**Protein abundance in Cryptosporidium parvum sporozoites [1-242 of 1941]**

Cryptosporidium parvum is an apicomplexan parasite of the intestinal epithelium and a common cause of diarrhoea in people and livestock. Infective sporozoites were released by excystation from commercially obtained oocysts, lysed in SDS and digested with trypsin. The peptides were separated by ion-mobility (FAIMS) fractionation before mass spectrometry, and protein amounts were estimated from intensity-based absolute quantification (iBAQ).

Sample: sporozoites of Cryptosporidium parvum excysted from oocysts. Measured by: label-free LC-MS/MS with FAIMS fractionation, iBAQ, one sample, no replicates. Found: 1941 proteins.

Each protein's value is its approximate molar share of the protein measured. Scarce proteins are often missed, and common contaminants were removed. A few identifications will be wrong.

Glycoprotein GP40 (CPATCC_0012540) [Q5CXH4]: 4.5%; Elongation factor 1-alpha (CPATCC_0015600) [A3FPW5]: 2.6%; Oocyst wall protein 8 (cgd6_200) [Q5CPJ0]: 2.4%; Actin (CPATCC_0025920) [A3FQJ8]: 1.7%; Growth factor receptor cysteine-rich domain containing protein (CPATCC_0013600) [Q5CX85]: 1.5%; Histone H3 (CPATCC_0019390) [Q5CQU9]: 1.3%; Nucleoside diphosphate kinase (CPATCC_0020790) [CPATCC_0020790-RA-p1]: 1.2%; Enolase (CPATCC_0023740) [Q5CRP8]: 1.2%.
Ribosomal protein S11 (CPATCC_0005850) [Q5CZ22]: 1.2%; Histone H2A (cgd8_2170) [Q5CVZ9]: 1.2%; 60S ribosomal protein L39 (CPATCC_0030740) [Q5CPL8]: 1.1%; 40s ribosomal protein s24 (CPATCC_0030560) [Q5CPN5]: 1.1%; Thioredoxin peroxidase-like protein (CPATCC_0017860) [A3FQN6]: 1%; Ribosomal protein S28e (CPATCC_0027920) [Q5CTI4]: 0.98%; Ribosomal protein S4/S9 (CPATCC_0001940) [CPATCC_0001940-RA-p1]: 0.92%; 60S ribosomal protein L26 (CPATCC_0016250) [Q5CWL3]: 0.9%.
60S ribosomal protein L6 (cgd7_4460) [Q5CXY3]: 0.84%; unspecified product (CPATCC_0017110) [CPATCC_0017110-RA-p1]: 0.82%; Ribosomal protein S20 (CPATCC_0011000) [Q5CXT1]: 0.79%; 60S ribosomal protein L35A (cgd7_2540) [Q5CYF4]: 0.77%; Cold-shock DNA-binding domain-containing protein (CPATCC_0002450) [Q5CVY2]: 0.72%; 60S ribosomal protein L18 (CPATCC_0017590) [Q5CQJ4]: 0.72%; 60S ribosomal protein L36 (cgd1_1660) [Q5CSR1]: 0.7%; Uncharacterized protein (CPATCC_0026880) [CPATCC_0026880-RA-p1]: 0.7%.
Heat shock 70 protein (CPATCC_0030410) [Q5CPP8]: 0.7%; unspecified product (CPATCC_0021220) [CPATCC_0021220-RA-p1]: 0.69%; 60S ribosomal protein L13 (CPATCC_0027800) [A3FQ93]: 0.68%; Uncharacterized protein (cgd8_4390) [Q5CVE2]: 0.67%; 40S ribosomal protein S13 (CPATCC_0024000) [Q5CRM7]: 0.67%; CpFNPA, extracellular protein with a signal peptide, FN2 domain and an anthrax toxin-N-terminus like domain. starts at second Met with signal peptide following (cgd7_4810) [Q5CXV2]: 0.66%; Ribosomal protein L14 (CPATCC_0032200) [Q5CUW3]: 0.66%; Ribosomal protein S18A, rps18ap, HhH domain (cgd3_2440) [Q5CUK8]: 0.66%.
PH domain-like protein (CPATCC_0004500) [Q5CVF1]: 0.64%; 40S ribosomal protein S19 (CPATCC_0038510) [Q5CSY3]: 0.63%; 40S ribosomal protein S6 (CPATCC_0026500) [Q5CT64]: 0.63%; 60S ribosomal protein L10, alpha/beta hammerhead (cgd6_4190) [Q5CWQ2]: 0.63%; Fructose-bisphosphate aldolase (CPATCC_0036280) [Q5CSE9]: 0.63%; Glyceraldehyde-3-phosphate dehydrogenase (cgd6_3790) [Q5CWT6]: 0.61%; 60S ribosomal protein L31 (cgd4_2400) [Q5CR24]: 0.61%; Histone H2B (cgd7_1700) [Q5CYN1]: 0.61%.
L-lactate/malate dehydrogenase (CPATCC_0006220) [Q5CYZ2]: 0.6%; Heat shock protein, Hsp70 (cgd7_360) [Q5CZ02]: 0.59%; High mobility group box domain containing protein (CPATCC_0028690) [Q5CTQ2]: 0.58%; Lipoprotein (cgd2_2110) [Q5CTQ3]: 0.57%; 60S ribosomal protein L13A (CPATCC_0022790) [Q5CRY8]: 0.56%; Possible EF hand protein (cgd5_4110) [Q5CQ52]: 0.55%; 60S ribosomal protein L28 (cgd4_1230) [Q5CQC8]: 0.54%; 40S ribosomal protein S3, KH domain (cgd7_2250) [Q5CYI1]: 0.53%.
40S ribosomal protein S3a (cgd4_3160) [Q5CQV2]: 0.53%; Histone H4 (cgd8_5230) [Q5CV68]: 0.53%; 60S ribosomal protein L17 (cgd8_3450) [Q5CVN1]: 0.52%; 60S ribosomal protein L23A (CPATCC_0000690) [Q5CPV5]: 0.51%; Thiamine pyrophosphate enzyme (CPATCC_0008930) [Q5CYA3]: 0.51%; 40S ribosomal protein S8 (cgd6_4630) [Q5CWL2]: 0.51%; 60S acidic ribosomal protein P0 (CPATCC_0020430) [Q5CR36]: 0.5%; Putative translation elongation factor 1 beta 1 (cgd2_3950) [Q5CT92]: 0.5%.
40S ribosomal protein S7 (CPATCC_0024850) [Q5CRF0]: 0.5%; Putative secreted low complexity protein with a signal peptide (cgd6_820) [Q5CXJ8]: 0.5%; GTpase translation elongation factor 2 (CPATCC_0003070) [Q5CVS6]: 0.49%; Ribosomal protein S23 (CPATCC_0012870) [A3FPT1]: 0.48%; 60s ribosomal protein L21 (cgd6_2460) [Q5CX53]: 0.48%; 40S ribosomal protein S17 (cgd5_3720) [Q5CQ89]: 0.47%; Uncharacterized protein (CPATCC_0011790) [CPATCC_0011790-RA-p1]: 0.47%; Phosphoglycerate kinase (CPATCC_0006650) [Q5CYV1]: 0.46%.
Protein disulfide-isomerase (cgd6_120) [Q5CPJ7]: 0.45%; 60S ribosomal protein L19 (cgd3_3790) [Q5CU88]: 0.44%; Ribosomal protein L38 (CPATCC_0009900) [Q5CY18]: 0.44%; 60S ribosomal protein L18a (cgd7_320) [Q5CZ06]: 0.43%; Histone H2B (CPATCC_0025930) [Q5CRE1]: 0.42%; CpCCP2 extracellular protein with a signal peptide, ricin, discoidin, NEC, LCCL, 2 levanase and an apicomplexan-specific cysteine-rich repeat (ApicA repeat) (cgd7_300) [Q5CZ08]: 0.42%; Hsp90 (cgd3_3770) [Q5CU90]: 0.42%; Actin depolymerizing factor (CPATCC_0024620) [Q5CRH0]: 0.42%.
unspecified product (CPATCC_0025850) [CPATCC_0025850-RA-p1]: 0.42%; Uncharacterized protein (CPATCC_0004510) [CPATCC_0004510-RA-p1]: 0.41%; A surface protein with 2 conserved cysteines (CPATCC_0011090) [Q5CXS3]: 0.41%; 60S ribosomal protein L5 (CPATCC_0000460) [Q5CPX4]: 0.4%; Gbp1/Gbp2p-like, putative single stranded G-strand telomeric DNA-binding protein (cgd1_3530) [Q5CSA2]: 0.4%; 40S ribosomal protein S15 (CPATCC_0014750) [Q5CWZ0]: 0.39%; 60S ribosomal protein L29 (CPATCC_0030510) [A3FQR0]: 0.39%; 40S ribosomal protein S5 (CPATCC_0015940) [Q5CWP0]: 0.39%.
60S ribosomal protein L30 (CPATCC_0034900) [Q5CU79]: 0.39%; Uncharacterized protein (cgd6_5440) [Q5CWE2]: 0.39%; Ribosomal protein S8 (CPATCC_0004560) [Q5CVE5]: 0.39%; Ribosomal protein L37 (CPATCC_0028610) [Q5CTP4]: 0.38%; Predicted secreted protein, signal peptide (cgd1_1510) [Q5CSS6]: 0.38%; Ribosomal protein S4, putative (cgd7_4760) [A3FPR5]: 0.38%; 40S ribosomal protein Sae (CPATCC_0033060) [Q5CUN6]: 0.38%; 40S ribosomal protein S16 (cgd2_3000) [Q5CTH5]: 0.37%.
Peptidyl-prolyl cis-trans isomerase (CPATCC_0026660) [A3FQA7]: 0.37%; 60S ribosomal protein L4/L1e (CPATCC_0014760) [A3FPV6]: 0.37%; Uncharacterized protein (cgd6_3050) [Q5CX03]: 0.37%; Signal peptide, large secreted protein (cgd7_4280) [Q5CXZ8]: 0.37%; 14-3-3 domain containing protein (CPATCC_0032240) [Q5CUW0]: 0.37%; 60S ribosomal protein L7A (CPATCC_0000450) [Q5CPX5]: 0.37%; Adenylate cyclase-associated CAP (CPATCC_0022220) [Q5CS32]: 0.36%; 60S ribosomal protein L27 (CPATCC_0036300) [Q5CSF1]: 0.36%.
Histone H2A (cgd5_940) [Q5CRZ1]: 0.35%; 40S ribosomal protein S25 (cgd2_1070) [Q5CTY4]: 0.35%; 60S ribosomal proteins L8/L2 (cgd7_2110) [Q5CYJ3]: 0.34%; Uncharacterized protein (CPATCC_0034390) [Q5CUC6]: 0.34%; 60S ribosomal protein L10A (CPATCC_0003010) [Q5CVT2]: 0.33%; Uncharacterized protein (CPATCC_0003300) [CPATCC_0003300-RA-p1]: 0.33%; Thioredoxin (CPATCC_0021070) [Q5CR91]: 0.33%; Ribosomal protein L3 (CPATCC_0023370) [A3FQI1]: 0.33%.
CpCCp1/Cpa135 (cgd7_1730) [Q5CYM9]: 0.32%; Brf1p like coiled coil protein (cgd2_2700) [Q5CTJ8]: 0.32%; 40S ribosomal protein S12 (cgd5_3740) [Q5CQ87]: 0.32%; Articulin family protein, adjacent paralogous protein (cgd4_3300) [Q5CQU3]: 0.31%; Uncharacterized protein (cgd2_490) [Q5CU33]: 0.3%; Cryptopsoridial mucin, large thr stretch, signal peptide sequence (cgd7_4020) [Q5CY21]: 0.3%; 60S ribosomal protein L7 (cgd8_4350) [Q5CVE6]: 0.3%; Uncharacterized protein (CPATCC_0028710) [CPATCC_0028710-RA-p1]: 0.28%.
Ribosomal protein L15 (cgd2_280) [Q5CPM4]: 0.28%; CpCCp3, multidomain extracellular protein with a signal peptide and the following architecture: LH2+LCCL+2xSR+LCCL+pentraxin+2xLCCL (cgd2_790) [Q5CU06]: 0.27%; Tubulin beta chain (CPATCC_0016390) [Q5CWK1]: 0.27%; 60S acidic ribosomal protein LP2 (cgd2_130) [Q5CPN9]: 0.27%; 60S ribosomal protein L35 (cgd3_830) [Q5CUZ9]: 0.26%; Uncharacterized protein (cgd4_3530) [Q5CQS3]: 0.26%; Signal peptide, large protein (cgd1_640) [Q5CT01]: 0.25%; Aldehyde/Alcohol dehydrogenase (CPATCC_0001810) [Q5CW41]: 0.25%.
Nucleoside diphosphate kinase (CPATCC_0023260) [Q5CRU2]: 0.25%; Uncharacterized protein (cgd2_4180) [Q5CT72]: 0.24%; 60S ribosomal protein L11 (cgd6_2170) [Q5CX79]: 0.24%; EF-hand calcium-binding domain containing protein (CPATCC_0000520) [Q5CPW8]: 0.24%; 60S ribosomal protein L22 (cgd7_2420) [Q5CYG5]: 0.24%; Uncharacterized protein (CPATCC_0018260) [CPATCC_0018260-RA-p1]: 0.24%; Uncharacterized protein (cgd6_3510) [Q5CWW0]: 0.24%; 60S ribosomal protein L9 (cgd8_400) [Q5CPX8]: 0.24%.
Ribosomal protein S29 (CPATCC_0004260) [Q5CVH3]: 0.24%; Guanine nucleotide-binding protein (CPATCC_0028940) [A3FQ74]: 0.23%; 40S ribosomal protein S30 (CPATCC_0015300) [Q5CWU3]: 0.23%; 40S ribosomal protein S27 (CPATCC_0007200) [Q5CYQ0]: 0.23%; Pyruvate kinase (CPATCC_0037310) [Q5CSM7]: 0.23%; 60S ribosomal protein L12 (CPATCC_0032250) [Q5CUV9]: 0.23%; Uncharacterized protein (CPATCC_0006540) [Q5CYW2]: 0.23%; Articulin family protein, adjacent paralogous protein (cgd4_3290) [Q5CQU4]: 0.22%.
40S ribosomal protein S26 (cgd1_2270) [Q5CSK8]: 0.22%; 60S ribosomal protein L27A (CPATCC_0034940) [Q5CU76]: 0.22%; Ribosomal protein S27a with Zinc-binding domain/ubiquitin/Zinc-binding domain (CPATCC_0019540) [Q5CQW0]: 0.22%; Uncharacterized protein (cgd7_1340) [Q5CYR2]: 0.21%; 60S ribosomal protein L23 (CPATCC_0012020) [Q5CXL5]: 0.2%; Uncharacterized protein (cgd6_4950) [Q5CWI4]: 0.2%; Putative 60S ribosomal protein L24 (cgd4_840) [Q5CQG2]: 0.2%; Uncharacterized protein (cgd6_3080) [Q5CX00]: 0.19%.
Uncharacterized protein (cgd6_3920) [Q5CWS5]: 0.19%; Ribosomal protein S5 (CPATCC_0021330) [Q5CPU2]: 0.19%; Possible conserved acid phosphatase (cgd2_640) [Q5CU19]: 0.18%; 56 kDa transmembrane protein (cgd6_10) [Q5CPK8]: 0.18%; GTP-binding nuclear protein (CPATCC_0005950) [A3FPL8]: 0.18%; Calmodulin-like protein (cgd5_3920) [Q5CQ70]: 0.17%; Pleckstrin homology (PH domain) containing protein (cgd8_2790) [Q5CVU0]: 0.17%; Peptidyl-prolyl cis-trans isomerase (cgd1_870) [Q5CSY2]: 0.17%.
Thioredoxin/glutathione reductase selenoprotein (CPATCC_0026440) [Q5CT58]: 0.17%; Elongation factor EF1-gamma (Glutathione S-transferase family) (cgd7_4450) [Q5CXY4]: 0.17%; Articulin family protein, Pfs77 protein-related (cgd8_5030) [Q5CV84]: 0.17%; Profilin (CPATCC_0032530) [A3FQ22]: 0.16%; Phosphoglycerate mutase (cgd7_4270) [Q5CXZ9]: 0.16%; 60S ribosomal protein L44 (cgd7_1880) [Q5CYL5]: 0.16%; Uncharacterized protein (cgd7_400) [Q5CYZ8]: 0.16%; 60S ribosomal protein L37A (cgd3_2250) [Q5CUM2]: 0.15%.
40S ribosomal protein S21 (CPATCC_0039100) [Q5CT27]: 0.15%; Nascent polypeptide-associated complex subunit beta (cgd6_2430) [Q5CX56]: 0.15%; Tubulin alpha chain (CPATCC_0019790) [Q5CQY1]: 0.14%; 60S ribosomal protein L34 (CPATCC_0003690) [Q5CVM8]: 0.14%; Unconventional myosin (cgd7_3790) [Q5CY39]: 0.14%; Domain KOG1015, transcription regulator XNP/ATRX, DEAD-box superfamily, signal peptide (cgd1_3780) [Q5CS78]: 0.14%; MORN repeat protein (cgd5_1640) [A3FQI2]: 0.14%; 40S ribosomal protein S10 (cgd5_2780) [Q5CRH2]: 0.14%.
Sub2p like superfamily II helicase (CPATCC_0004120) [Q5CVI7]: 0.13%; Articulin family protein (cgd2_4150) [Q5CT75]: 0.13%; 60S ribosomal protein L32 (cgd6_3340) [Q5CWX5]: 0.13%; Translation elongation factor IF5A (CPATCC_0008090) [Q5CYH7]: 0.13%; Alpha-1,4 glucan phosphorylase (cgd6_2450) [Q5CX54]: 0.12%; ARF/SAR type Small GTPase superfamily (CPATCC_0031810) [Q5CUZ6]: 0.12%; SPAC25G10.01-like RRM domain containing protein (cgd5_1330) [Q5CRV5]: 0.12%; Splicing factor RRM domain containing protein T22E16.120 SC35-like splicing factor (cgd7_940) [Q5CYU8]: 0.12%.
Zincin/aminopeptidase N like metalloprotease (cgd8_3430) [Q5CVN3]: 0.12%; CP15/60 sporozoite 60K protein (CPATCC_0010420) [Q5CXX6]: 0.12%; Putative fucose translocator with 8 transmembrane domains, within locus of 3 paralogous genes (cgd3_490) [Q5CV30]: 0.12%; Uncharacterized protein (cgd3_1690) [Q5CUS3]: 0.12%; Immunodominant antigen 23393226 (cgd4_3620) [Q5CQR4]: 0.12%; Possible apicomplexan-specific protein (CPATCC_0030590) [Q5CPN2]: 0.11%; Membrane-associated protein with 6 transmembrane domains possible apicomplexan conserved, duplicated adjacent protein (cgd6_2210) [Q5CX75]: 0.11%; Myosin regulatory light chain (cgd1_3570) [Q5CS98]: 0.11%.
DJ-1/PfpI domain-containing protein (cgd5_1650) [A3FQI3]: 0.11%; Uncharacterized protein (cgd2_3350) [Q5CTE4]: 0.11%; Uncharacterized protein (cgd3_3510) [Q5CUB2]: 0.11%; Uncharacterized protein (cgd2_2530) [Q5CTL4]: 0.11%; Uncharacterized protein (cgd6_2330) [Q5CX64]: 0.11%; Uncharacterized protein (cgd6_420) [Q5CXM9]: 0.11%; Nascent polypeptide associated complex alpha chain with an NAC domain (cgd5_3450) [Q5CRB7]: 0.1%; Triosephosphate isomerase (cgd1_3040) [Q5CSE7]: 0.1%.
Large protein with ARM repeats (CPATCC_0016080) [Q5CWM7]: 0.1%; TCTP domain-containing protein (cgd3_1940) [Q5CUP9]: 0.1%; UDP-glucose 4-epimerase (CPATCC_0020050) [A3FQL3]: 0.1%; Modulator of levamisole receptor-1 (CPATCC_0000770) [CPATCC_0000770-RA-p1]: 0.1%; Cytoachrome c oxidase subunit III with 6 transmembrane domains (cgd6_1500) [Q5CXD7]: 0.1%; unspecified product (CPATCC_0021770) [CPATCC_0021770-RA-p1]: 0.099%; Fibrillarin RNA methylase (cgd8_4330) [Q5CVE8]: 0.099%; PDI like thioredoxin domain containing protein (cgd2_1780) [Q5CTS2]: 0.095%.
Pdr17p-like Sec14 domain containing protein (cgd6_950) [Q5CXI6]: 0.095%; Calmodulin (CPATCC_0030040) [A3FQ56]: 0.093%; Glutathione peroxidase (cgd3_460) [Q5CV33]: 0.089%; Phosphoglucomutase, tandemly duplicated protein (cgd2_3260) [Q5CTF3]: 0.087%; Uncharacterized protein (cgd8_1800) [Q5CW33]: 0.087%; unspecified product (CPATCC_0031190) [A3FQ12]: 0.087%; HABP4_PAI-RBP1 domain-containing protein (cgd3_1220) [Q5CUW6]: 0.086%; CS domain containing protein (CPATCC_0013130) [Q5CXC4]: 0.084%.
Tryptophanyl-tRNA synthetase (cgd7_1490) [Q5CYP8]: 0.08%; Manganese/iron superoxide dismutase (CPATCC_0025980) [A3FQJ9]: 0.08%; Uncharacterized protein (cgd8_5360) [Q5CV55]: 0.08%; asparagine--tRNA ligase (cgd8_350) [Q5CPY2]: 0.079%; CDC48 like AAA ATPase (CPATCC_0039070) [Q5CT24]: 0.079%; Putative vacuolar ATP synthase subunit E (cgd8_360) [Q5CPY1]: 0.079%; Uncharacterized protein (CPATCC_0007800) [CPATCC_0007800-RA-p1]: 0.079%; Uncharacterized protein (cgd2_3090) [Q5CTG6]: 0.077%.
Proteasome alpha-subunit (CPATCC_0023600) [A3FQI4]: 0.075%; Membrane associated thioredoxin (cgd5_2230) [Q5CRM5]: 0.074%; Conserved protein of possible plant or bacterial origin (CPATCC_0017820) [Q5CQH4]: 0.074%; Uncharacterized protein (CPATCC_0024050) [Q5CRM2]: 0.074%; Vacuolar ATP synthase subunit A (CPATCC_0010940) [Q5CXT6]: 0.073%; Proteasome subunit beta7 NTN hydrolase fold (cgd5_3220) [Q5CRD6]: 0.073%; Uncharacterized protein (cgd6_3470) [Q5CWW4]: 0.072%; 60S acidic ribosomal protein LP1 like protein of possible plant origin (cgd5_2370) [Q5CRL2]: 0.071%.
Signal peptide containing protein (cgd3_1770) [Q5CUR5]: 0.071%; Threonyl-tRNA synthetase (cgd7_1710) [Q5CYN0]: 0.071%; Deoxyribose-phosphate aldolase (CPATCC_0034240) [A3FQ42]: 0.07%; Uncharacterized protein (CPATCC_0038770) [A3FQC1]: 0.07%; Glucose-6-phosphate isomerase (cgd2_3200) [Q5CTF8]: 0.068%; Signal recognition particle SRP14 subunit (CPATCC_0014350) [CPATCC_0014350-RA-p1]: 0.068%; Uncharacterized protein (cgd7_3070) [Q5CYA6]: 0.068%; Uncharacterized protein (cgd2_610) [Q5CU22]: 0.067%.
Acetyl-coenzyme A synthetase (cgd1_3710) [Q5CS85]: 0.067%; Proteasome endopeptidase complex (cgd3_2170) [Q5CUM9]: 0.066%; Uncharacterized protein (cgd5_3650) [Q5CQ95]: 0.066%; Uncharacterized protein (cgd7_3210) [Q5CY94]: 0.066%; Heat shock protein 90 (Hsp90), signal peptide plus ER retention motif (cgd7_3670) [Q5CY50]: 0.064%; Proline-tRNA synthetase class II (CPATCC_0016020) [Q5CWN3]: 0.064%; unspecified product (CPATCC_0030850) [CPATCC_0030850-RA-p1]: 0.063%; Hsp70 protein (CPATCC_0019330) [A3FQM0]: 0.061%.
Arf GTPase activating protein (CPATCC_0027550) [Q5CTF5]: 0.061%; Uncharacterized protein (cgd4_4400) [Q5CPQ9]: 0.061%.

The surface mucin-like glycoprotein GP40 ranks first, above elongation factor 1-alpha, actin, histones, many ribosomal proteins and glycolytic enzymes such as enolase, aldolase, GAPDH and lactate/malate dehydrogenase. Oocyst wall protein 8 is also among the most abundant proteins, most likely from oocyst walls left over after excystation, so the preparation is not a pure sporozoite fraction.